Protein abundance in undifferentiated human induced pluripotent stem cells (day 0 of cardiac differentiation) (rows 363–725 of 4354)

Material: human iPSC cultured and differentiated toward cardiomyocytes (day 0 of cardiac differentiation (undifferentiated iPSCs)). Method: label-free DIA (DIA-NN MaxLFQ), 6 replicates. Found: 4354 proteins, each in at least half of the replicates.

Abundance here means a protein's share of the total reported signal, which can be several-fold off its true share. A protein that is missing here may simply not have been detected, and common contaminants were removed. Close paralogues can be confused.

EIF3A Eukaryotic translation initiation factor 3 subunit A; 0.051%
TARDBP TAR DNA-binding protein 43; 0.051%
DNMT3B DNA (cytosine-5)-methyltransferase 3B; 0.051%
UBE2V1/UBE2V2 Ubiquitin-conjugating enzyme E2 variant 1; 0.051%
CAPZA1 F-actin-capping protein subunit alpha-1; 0.051%
PSMD2 26S proteasome non-ATPase regulatory subunit 2; 0.051%
RAB7A Ras-related protein Rab-7a; 0.051%
MYH10 Myosin-10; 0.05%
CLIC4 Chloride intracellular channel protein 4; 0.05%
RPN1 Dolichyl-diphosphooligosaccharide--protein glycosyltransferase subunit 1; 0.05%
DDOST Dolichyl-diphosphooligosaccharide--protein glycosyltransferase 48 kDa subunit; 0.05%
CARHSP1 Calcium-regulated heat-stable protein 1; 0.05%
FBL rRNA 2'-O-methyltransferase fibrillarin; 0.05%
MCM3 DNA replication licensing factor MCM3; 0.05%
PDLIM1 PDZ and LIM domain protein 1; 0.05%
ELAVL1 ELAV-like protein 1; 0.05%
ACTR3 Actin-related protein 3; 0.05%
RAD23B UV excision repair protein RAD23 homolog B; 0.049%
PSMC2 26S proteasome regulatory subunit 7; 0.049%
EIF4A3 Eukaryotic initiation factor 4A-III; 0.049%
IFITM3/IFITM2 Interferon-induced transmembrane protein 3; 0.049%
ISYNA1 Inositol-3-phosphate synthase 1; 0.049%
PA2G4 Proliferation-associated protein 2G4; 0.049%
ERP29 Endoplasmic reticulum resident protein 29; 0.049%
DAZAP1 DAZ-associated protein 1; 0.049%
PSMA3 Proteasome subunit alpha type-3; 0.049%
ARPC4 Actin-related protein 2/3 complex subunit 4; 0.049%
TBCA Tubulin-specific chaperone A; 0.048%
HSD17B4 Peroxisomal multifunctional enzyme type 2; 0.048%
CAND1 Cullin-associated NEDD8-dissociated protein 1; 0.048%
EIF6 Eukaryotic translation initiation factor 6; 0.048%
CDC37 Hsp90 co-chaperone Cdc37; 0.048%
U2AF2 Splicing factor U2AF 65 kDa subunit; 0.048%
MFGE8 Lactadherin; 0.048%
PRKCSH Glucosidase 2 subunit beta; 0.048%
XPO1 Exportin-1; 0.048%
ETF1 Eukaryotic peptide chain release factor subunit 1; 0.047%
MCM7 DNA replication licensing factor MCM7; 0.047%
TAGLN2 Transgelin-2; 0.047%
TUFM Elongation factor Tu, mitochondrial; 0.047%
ACTR2 Actin-related protein 2; 0.047%
PTGES3 Prostaglandin E synthase 3; 0.047%
FKBP3 Peptidyl-prolyl cis-trans isomerase FKBP3; 0.047%
CNN2 Calponin-2; 0.047%
PSMC3 26S proteasome regulatory subunit 6A; 0.047%
PPA2 Inorganic pyrophosphatase 2, mitochondrial; 0.047%
ATP1A1 Sodium/potassium-transporting ATPase subunit alpha-1; 0.047%
LAMC1 Laminin subunit gamma-1; 0.047%
PFN2 Profilin-2; 0.047%
CBX3 Chromobox protein homolog 3; 0.047%
MCM2 DNA replication licensing factor MCM2; 0.046%
SHMT2 Serine hydroxymethyltransferase, mitochondrial; 0.046%
EIF1B/EIF1 Eukaryotic translation initiation factor 1b; 0.046%
CYP2S1 Cytochrome P450 2S1; 0.046%
SSRP1 FACT complex subunit SSRP1; 0.046%
BZW1 eIF5-mimic protein 2; 0.045%
EIF4E Eukaryotic translation initiation factor 4E; 0.045%
TPM4 Tropomyosin alpha-4 chain; 0.045%
DEK Protein DEK; 0.045%
CSTB Cystatin-B; 0.045%
PRDX4 Peroxiredoxin-4; 0.044%
PDAP1 28 kDa heat- and acid-stable phosphoprotein; 0.044%
SF3B3 Splicing factor 3B subunit 3; 0.044%
PABPC4 Polyadenylate-binding protein 4; 0.044%
FABP5 Fatty acid-binding protein 5; 0.043%
PCNA Proliferating cell nuclear antigen; 0.043%
DSTN Destrin; 0.043%
RPL10A Large ribosomal subunit protein uL1; 0.043%
CLTA Clathrin light chain A; 0.043%
FDPS Farnesyl pyrophosphate synthase; 0.043%
EIF3I Eukaryotic translation initiation factor 3 subunit I; 0.042%
IPO7 Importin-7; 0.042%
PSMC6 26S proteasome regulatory subunit 10B; 0.042%
PRKDC DNA-dependent protein kinase catalytic subunit; 0.042%
EIF3K Eukaryotic translation initiation factor 3 subunit K; 0.042%
CRKL Crk-like protein; 0.042%
LAMA1 Laminin subunit alpha-1; 0.042%
GPI Glucose-6-phosphate isomerase; 0.042%
ASNS Asparagine synthetase [glutamine-hydrolyzing]; 0.042%
PSMA2 Proteasome subunit alpha type-2; 0.041%
RUVBL2 RuvB-like 2; 0.041%
DDT D-dopachrome decarboxylase; 0.041%
JPT1 Jupiter microtubule associated homolog 1; 0.041%
FDFT1 Squalene synthase; 0.041%
SUPT16H FACT complex subunit SPT16; 0.041%
VAT1 Synaptic vesicle membrane protein VAT-1 homolog; 0.041%
GARS1 Glycine--tRNA ligase; 0.041%
NOP58 Nucleolar protein 58; 0.041%
CALU Calumenin; 0.041%
RBM39 RNA-binding protein 39; 0.04%
ZYX Zyxin; 0.04%
TXNDC17 Thioredoxin domain-containing protein 17; 0.04%
PABPN1 Polyadenylate-binding protein 2; 0.04%
SERPINB9 Serpin B9; 0.04%
CAPRIN1 Caprin-1; 0.04%
ATP5MF ATP synthase F(0) complex subunit f, mitochondrial; 0.04%
GLRX3 Glutaredoxin-3; 0.04%
HSPH1 Heat shock protein 105 kDa; 0.04%
RAB10 Ras-related protein Rab-10; 0.04%
RPL21 Large ribosomal subunit protein eL21; 0.039%
PRMT5 Protein arginine N-methyltransferase 5; 0.039%
SF3B2 Splicing factor 3B subunit 2; 0.039%
SRRM2 Serine/arginine repetitive matrix protein 2; 0.039%
BTF3 Transcription factor BTF3; 0.039%
STRAP Serine-threonine kinase receptor-associated protein; 0.039%
ALYREF THO complex subunit 4; 0.039%
GMPS GMP synthase [glutamine-hydrolyzing]; 0.039%
SNRNP70 U1 small nuclear ribonucleoprotein 70 kDa; 0.039%
PSMB7 Proteasome subunit beta type-7; 0.039%
PSMA5 Proteasome subunit alpha type-5; 0.039%
EIF1AY/EIF1AX Eukaryotic translation initiation factor 1A, Y-chromosomal; 0.039%
NUDT21 Cleavage and polyadenylation specificity factor subunit 5; 0.039%
IQGAP1 Ras GTPase-activating-like protein IQGAP1; 0.039%
CLU Clusterin; 0.039%
LSM3 U6 snRNA-associated Sm-like protein LSm3; 0.038%
RBBP4 Histone-binding protein RBBP4; 0.038%
COX5A Cytochrome c oxidase subunit 5A, mitochondrial; 0.038%
TAGLN Transgelin; 0.038%
API5 Apoptosis inhibitor 5; 0.038%
GART Trifunctional purine biosynthetic protein adenosine-3; 0.038%
PSMC5 26S proteasome regulatory subunit 8; 0.038%
ATP2A2 Sarcoplasmic/endoplasmic reticulum calcium ATPase 2; 0.038%
CALD1 Caldesmon; 0.038%
ACP1 Low molecular weight phosphotyrosine protein phosphatase; 0.037%
ADH5 Alcohol dehydrogenase class-3; 0.037%
PPP1CC/PPP1CA/PPP1CB Serine/threonine-protein phosphatase PP1-gamma catalytic subunit; 0.037%
ANXA2 Annexin A2; 0.037%
IARS1 Isoleucine--tRNA ligase, cytoplasmic; 0.037%
CPSF6 Cleavage and polyadenylation specificity factor subunit 6; 0.037%
DAD1 Dolichyl-diphosphooligosaccharide--protein glycosyltransferase subunit DAD1; 0.036%
TPT1 Translationally-controlled tumor protein; 0.036%
AARS1 Alanine--tRNA ligase, cytoplasmic; 0.036%
HDGF Hepatoma-derived growth factor; 0.036%
ATP5PB ATP synthase peripheral stalk subunit b, mitochondrial; 0.036%
SF3B1 Splicing factor 3B subunit 1; 0.036%
MAPRE1 Microtubule-associated protein RP/EB family member 1; 0.036%
HSD17B12 Very-long-chain 3-oxoacyl-CoA reductase; 0.036%
COX5B Cytochrome c oxidase subunit 5B, mitochondrial; 0.036%
MSH6 DNA mismatch repair protein Msh6; 0.036%
TXNDC12 Thioredoxin domain-containing protein 12; 0.036%
PPM1G Protein phosphatase 1G; 0.036%
NIPSNAP1 Protein NipSnap homolog 1; 0.036%
HNRNPF Heterogeneous nuclear ribonucleoprotein F; 0.036%
SNRPA1 U2 small nuclear ribonucleoprotein A'; 0.036%
BUB3 Mitotic checkpoint protein BUB3; 0.036%
EIF2S1 Eukaryotic translation initiation factor 2 subunit 1; 0.036%
ALDH7A1 Alpha-aminoadipic semialdehyde dehydrogenase; 0.035%
COPA Coatomer subunit alpha; 0.035%
RPN2 Dolichyl-diphosphooligosaccharide--protein glycosyltransferase subunit 2; 0.035%
PLS3 Plastin-3; 0.035%
SSR4 Translocon-associated protein subunit delta; 0.035%
YARS1 Tyrosine--tRNA ligase, cytoplasmic; 0.035%
RSL1D1 Ribosomal L1 domain-containing protein 1; 0.035%
ATP5F1C ATP synthase F(1) complex subunit gamma, mitochondrial; 0.035%
CNN3 Calponin-3; 0.035%
TOP2A DNA topoisomerase 2-alpha; 0.035%
HMGN1 Non-histone chromosomal protein HMG-14; 0.035%
SARNP SAP domain-containing ribonucleoprotein; 0.034%
TUBB3 Tubulin beta-3 chain; 0.034%
DDX1 ATP-dependent RNA helicase DDX1; 0.034%
HPRT1 Hypoxanthine-guanine phosphoribosyltransferase; 0.034%
NUDT5 ADP-sugar pyrophosphatase; 0.034%
TMED9 Transmembrane emp24 domain-containing protein 9; 0.034%
FUBP3 Far upstream element-binding protein 3; 0.034%
PRDX5 Peroxiredoxin-5, mitochondrial; 0.034%
PSMA6 Proteasome subunit alpha type-6; 0.034%
TMPO Lamina-associated polypeptide 2, isoform alpha; 0.034%
SNRPF Small nuclear ribonucleoprotein F; 0.034%
DDX19B ATP-dependent RNA helicase DDX19B; 0.034%
MT-CO2 Cytochrome c oxidase subunit 2; 0.034%
TOMM40 Mitochondrial import receptor subunit TOM40 homolog; 0.034%
STK26 Serine/threonine-protein kinase 26; 0.034%
DYNLRB1 Dynein light chain roadblock-type 1; 0.034%
AHSA1 Activator of 90 kDa heat shock protein ATPase homolog 1; 0.034%
PSMB6 Proteasome subunit beta type-6; 0.034%
FH Fumarate hydratase, mitochondrial; 0.034%
MCM4 DNA replication licensing factor MCM4; 0.034%
NPEPPS Puromycin-sensitive aminopeptidase; 0.034%
ELOB Elongin-B; 0.034%
EIF3D Eukaryotic translation initiation factor 3 subunit D; 0.034%
SRM Spermidine synthase; 0.034%
RBBP7 Histone-binding protein RBBP7; 0.034%
PSMD11 26S proteasome non-ATPase regulatory subunit 11; 0.034%
EIF2S2 Eukaryotic translation initiation factor 2 subunit 2; 0.034%
JPT2 Jupiter microtubule associated homolog 2; 0.034%
SSBP1 Single-stranded DNA-binding protein, mitochondrial; 0.034%
ANP32E Acidic leucine-rich nuclear phosphoprotein 32 family member E; 0.034%
KARS1 Lysine--tRNA ligase; 0.033%
PSMD12 26S proteasome non-ATPase regulatory subunit 12; 0.033%
EIF3F Eukaryotic translation initiation factor 3 subunit F; 0.033%
DYNC1H1 Cytoplasmic dynein 1 heavy chain 1; 0.033%
PSMD7 26S proteasome non-ATPase regulatory subunit 7; 0.033%
CRABP1 Cellular retinoic acid-binding protein 1; 0.033%
LSM4 U6 snRNA-associated Sm-like protein LSm4; 0.033%
EFTUD2 116 kDa U5 small nuclear ribonucleoprotein component; 0.033%
FLNB Filamin-B; 0.033%
STOML2 Stomatin-like protein 2, mitochondrial; 0.033%
BLMH Bleomycin hydrolase; 0.033%
USP5 Ubiquitin carboxyl-terminal hydrolase 5; 0.033%
EIF2S3 Eukaryotic translation initiation factor 2 subunit 3; 0.033%
PNP Purine nucleoside phosphorylase; 0.033%
LAMP1 Lysosome-associated membrane glycoprotein 1; 0.032%
SRSF9 Serine/arginine-rich splicing factor 9; 0.032%
SURF4 Surfeit locus protein 4; 0.032%
RTRAF RNA transcription, translation and transport factor protein; 0.032%
MSN Moesin; 0.032%
RTCB RNA-splicing ligase RtcB homolog; 0.032%
MAGOH/MAGOHB Protein mago nashi homolog; 0.032%
PSMC1 26S proteasome regulatory subunit 4; 0.032%
CDK1 Cyclin-dependent kinase 1; 0.031%
MAD2L1 Mitotic spindle assembly checkpoint protein MAD2A; 0.031%
MAT2A S-adenosylmethionine synthase isoform type-2; 0.031%
TSN Translin; 0.031%
HSD17B10 3-hydroxyacyl-CoA dehydrogenase type-2; 0.031%
SEC11A Signal peptidase complex catalytic subunit SEC11A; 0.031%
SYAP1 Synapse-associated protein 1; 0.031%
HK1 Hexokinase-1; 0.031%
CS Citrate synthase, mitochondrial; 0.031%
CBX5 Chromobox protein homolog 5; 0.031%
DARS1 Aspartate--tRNA ligase, cytoplasmic; 0.031%
EIF3H Eukaryotic translation initiation factor 3 subunit H; 0.03%
USP14 Ubiquitin carboxyl-terminal hydrolase 14; 0.03%
TCEA1 Transcription elongation factor A protein 1; 0.03%
LAMTOR5 Ragulator complex protein LAMTOR5; 0.03%
ESD S-formylglutathione hydrolase; 0.03%
DPYSL4 Dihydropyrimidinase-related protein 4; 0.03%
EIF4G1 Eukaryotic translation initiation factor 4 gamma 1; 0.03%
PSMB4 Proteasome subunit beta type-4; 0.03%
THRAP3 Thyroid hormone receptor-associated protein 3; 0.03%
BTF3L4 Transcription factor BTF3 homolog 4; 0.03%
ATP1B3 Sodium/potassium-transporting ATPase subunit beta-3; 0.03%
EIF4B Eukaryotic translation initiation factor 4B; 0.03%
GNAI2 Guanine nucleotide-binding protein G(i) subunit alpha-2; 0.03%
NAP1L4 Nucleosome assembly protein 1-like 4; 0.03%
PSMD14 26S proteasome non-ATPase regulatory subunit 14; 0.03%
LARS1 Leucine--tRNA ligase, cytoplasmic; 0.03%
CTTN Src substrate cortactin; 0.03%
AIFM1 Apoptosis-inducing factor 1, mitochondrial; 0.03%
CYB5B Cytochrome b5 type B; 0.029%
IGF2BP2 Insulin-like growth factor 2 mRNA-binding protein 2; 0.029%
EPRS1 Bifunctional glutamate/proline--tRNA ligase; 0.029%
ENOPH1 Enolase-phosphatase E1; 0.029%
PLIN3 Perilipin-3; 0.029%
CBS Cystathionine beta-synthase; 0.029%
OAT Ornithine aminotransferase, mitochondrial; 0.029%
PPT1 Palmitoyl-protein thioesterase 1; 0.029%
NID1 Nidogen-1; 0.029%
ARPC2 Actin-related protein 2/3 complex subunit 2; 0.029%
OLA1 Obg-like ATPase 1; 0.029%
NUP93 Nuclear pore complex protein Nup93; 0.029%
ALDOC Fructose-bisphosphate aldolase C; 0.029%
SAFB Scaffold attachment factor B1; 0.029%
ANP32B Acidic leucine-rich nuclear phosphoprotein 32 family member B; 0.029%
GTF2I General transcription factor II-I; 0.029%
SAR1A Small COPII coat GTPase SAR1A; 0.029%
DUT Deoxyuridine 5'-triphosphate nucleotidohydrolase, mitochondrial; 0.029%
AKR1B1 Aldo-keto reductase family 1 member B1; 0.029%
UGDH UDP-glucose 6-dehydrogenase; 0.028%
TNPO1 Transportin-1; 0.028%
EEF1E1 Eukaryotic translation elongation factor 1 epsilon-1; 0.028%
PRPF19 Pre-mRNA-processing factor 19; 0.028%
BCAT1 Branched-chain-amino-acid aminotransferase, cytosolic; 0.028%
PTMS Parathymosin; 0.028%
SLC7A3 Cationic amino acid transporter 3; 0.028%
TMEM33 Transmembrane protein 33; 0.028%
EIF3G Eukaryotic translation initiation factor 3 subunit G; 0.028%
MACROH2A1 Core histone macro-H2A.1; 0.028%
ACTL6A Actin-like protein 6A; 0.028%
RALA Ras-related protein Ral-A; 0.028%
LTA4H Leukotriene A-4 hydrolase; 0.028%
DDB1 DNA damage-binding protein 1; 0.028%
TOP1 DNA topoisomerase 1; 0.028%
ANXA6 Annexin A6; 0.028%
S100A11 Protein S100-A11; 0.028%
FEN1 Flap endonuclease 1; 0.028%
TIMM13 Mitochondrial import inner membrane translocase subunit Tim13; 0.028%
VSNL1 Visinin-like protein 1; 0.028%
PPAT Amidophosphoribosyltransferase; 0.028%
PSPC1 Paraspeckle component 1; 0.028%
TXNDC5 Thioredoxin domain-containing protein 5; 0.028%
PRPF8 Pre-mRNA-processing-splicing factor 8; 0.028%
ZC3H15 Zinc finger CCCH domain-containing protein 15; 0.028%
ATP5PD ATP synthase peripheral stalk subunit d, mitochondrial; 0.028%
KRT19 Keratin, type I cytoskeletal 19; 0.027%
CDC42 Cell division control protein 42 homolog; 0.027%
RBM14 RNA-binding protein 14; 0.027%
RPS20 Small ribosomal subunit protein uS10; 0.027%
PSMD3 26S proteasome non-ATPase regulatory subunit 3; 0.027%
CCAR2 Cell cycle and apoptosis regulator protein 2; 0.027%
BOLA2 BolA-like protein 2; 0.027%
OTUB1 Ubiquitin thioesterase OTUB1; 0.027%
ALDH18A1 Delta-1-pyrroline-5-carboxylate synthase; 0.027%
PSME1 Proteasome activator complex subunit 1; 0.027%
PDHB Pyruvate dehydrogenase E1 component subunit beta, mitochondrial; 0.027%
PSMB3 Proteasome subunit beta type-3; 0.027%
PSMD4 26S proteasome non-ATPase regulatory subunit 4; 0.027%
SEPTIN9 Septin-9; 0.027%
TMEM97 Sigma intracellular receptor 2; 0.027%
HNRNPUL2 Heterogeneous nuclear ribonucleoprotein U-like protein 2; 0.027%
RBM8A RNA-binding protein 8A; 0.027%
SCD Stearoyl-CoA desaturase; 0.027%
EIF3M Eukaryotic translation initiation factor 3 subunit M; 0.027%
NUMA1 Nuclear mitotic apparatus protein 1; 0.027%
TMX1 Thioredoxin-related transmembrane protein 1; 0.027%
PSME3 Proteasome activator complex subunit 3; 0.026%
PDHA1 Pyruvate dehydrogenase E1 component subunit alpha, somatic form, mitochondrial; 0.026%
RNPS1 RNA-binding protein with serine-rich domain 1; 0.026%
DPY30 Protein dpy-30 homolog; 0.026%
PFAS Phosphoribosylformylglycinamidine synthase; 0.026%
TOMM22 Mitochondrial import receptor subunit TOM22 homolog; 0.026%
PPA1 Inorganic pyrophosphatase; 0.026%
ECHS1 Enoyl-CoA hydratase, mitochondrial; 0.026%
PAFAH1B2 Platelet-activating factor acetylhydrolase IB subunit alpha2; 0.026%
ITGB1 Integrin beta-1; 0.026%
RBPMS RNA-binding protein with multiple splicing; 0.026%
DPPA4 Developmental pluripotency-associated protein 4; 0.026%
CSNK2A1 Casein kinase II subunit alpha; 0.026%
UBE2E3/UBE2E2 Ubiquitin-conjugating enzyme E2 E3; 0.026%
ADSS2 Adenylosuccinate synthetase isozyme 2; 0.026%
BCAP31 B-cell receptor-associated protein 31; 0.026%
RPA1 Replication protein A 70 kDa DNA-binding subunit; 0.026%
VAPA Vesicle-associated membrane protein-associated protein A; 0.026%
TTLL12 Tubulin--tyrosine ligase-like protein 12; 0.026%
EIF3E Eukaryotic translation initiation factor 3 subunit E; 0.026%
UBE2M NEDD8-conjugating enzyme Ubc12; 0.026%
PSMD1 26S proteasome non-ATPase regulatory subunit 1; 0.026%
PAPSS1 Bifunctional 3'-phosphoadenosine 5'-phosphosulfate synthase 1; 0.026%
RAB6A/RAB6B Ras-related protein Rab-6A; 0.026%
PPIL1 Peptidyl-prolyl cis-trans isomerase-like 1; 0.026%
NSDHL Sterol-4-alpha-carboxylate 3-dehydrogenase, decarboxylating; 0.026%
PSMB5 Proteasome subunit beta type-5; 0.026%
SPTAN1 Spectrin alpha chain, non-erythrocytic 1; 0.025%
RCN1 Reticulocalbin-1; 0.025%
RARS1 Arginine--tRNA ligase, cytoplasmic; 0.025%
TRIM71 E3 ubiquitin-protein ligase TRIM71; 0.025%
USP9X Ubiquitin carboxyl-terminal hydrolase 9X; 0.025%
TXNL1 Thioredoxin-like protein 1; 0.025%
STT3A Dolichyl-diphosphooligosaccharide--protein glycosyltransferase subunit STT3A; 0.025%
SMS Spermine synthase; 0.025%
GSPT1 Eukaryotic peptide chain release factor GTP-binding subunit ERF3A; 0.025%
PSMD13 26S proteasome non-ATPase regulatory subunit 13; 0.025%
CAPN1 Calpain-1 catalytic subunit; 0.025%
UQCRFS1 Cytochrome b-c1 complex subunit Rieske, mitochondrial; 0.025%
UQCRB Cytochrome b-c1 complex subunit 7; 0.025%
SEPTIN7 Septin-7; 0.025%
XPOT Exportin-T; 0.025%
MRPS28 Small ribosomal subunit protein bS1m; 0.025%
DLST Dihydrolipoyllysine-residue succinyltransferase component of 2-oxoglutarate dehydrogenase complex, mitochondrial; 0.025%
UBA2 SUMO-activating enzyme subunit 2; 0.025%
ATP5ME ATP synthase F(0) complex subunit e, mitochondrial; 0.024%
CSNK2B Casein kinase II subunit beta; 0.024%
SAE1 SUMO-activating enzyme subunit 1; 0.024%
SEC61B Protein transport protein Sec61 subunit beta; 0.024%
PRPS2/PRPS1 Ribose-phosphate pyrophosphokinase 2; 0.024%
TFAM Transcription factor A, mitochondrial; 0.024%
SNU13 NHP2-like protein 1; 0.024%
NLN Neurolysin, mitochondrial; 0.024%
EIF4A2 Eukaryotic initiation factor 4A-II; 0.024%
CKMT1A Creatine kinase U-type, mitochondrial; 0.024%
CD63 CD63 antigen; 0.024%
MSH2 DNA mismatch repair protein Msh2; 0.024%
RCN2 Reticulocalbin-2; 0.024%
DNAJB6 DnaJ homolog subfamily B member 6; 0.024%